## Annexin (ANXA6), Chlorocebus sabaeus

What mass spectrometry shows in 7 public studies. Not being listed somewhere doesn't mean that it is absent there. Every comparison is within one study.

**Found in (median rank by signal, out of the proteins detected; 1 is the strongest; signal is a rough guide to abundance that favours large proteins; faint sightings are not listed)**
- COS-7 cells; rank 520 of 7900 (1 study)
- Vero E6 cells (Chlorocebus sabaeus with Severe acute respiratory syndrome coronavirus 2); rank 360 of 2900 (6 studies, 190 to 1300)
- Vero E6 cells; rank 890 of 5100 (2 studies, 150 to 1600)